TG 14:0_18:2_22:6

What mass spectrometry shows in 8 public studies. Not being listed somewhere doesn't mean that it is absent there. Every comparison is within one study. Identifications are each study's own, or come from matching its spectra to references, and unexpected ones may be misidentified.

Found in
• liver (Mus musculus): 3 studies
• MIA PaCa-2 cells (Homo sapiens): 1 study
• kidney (Mus musculus): 1 study
• testis (Mus musculus): 1 study
• retina (Mus musculus): 1 study
• heart (Mus musculus): 1 study
• liver tumor (Mus musculus): 1 study
• pancreatic tumor cancer cells (Mus musculus): 1 study
• brain (Mus musculus): 1 study

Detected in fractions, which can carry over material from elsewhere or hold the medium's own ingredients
• heart, mitochondria (Mus musculus): 1 study

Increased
• maternal LPS (12 h) vs vehicle — liver of female fetuses of C57BL/6JRj mice at gestation day 17 — 1.8x (n=8)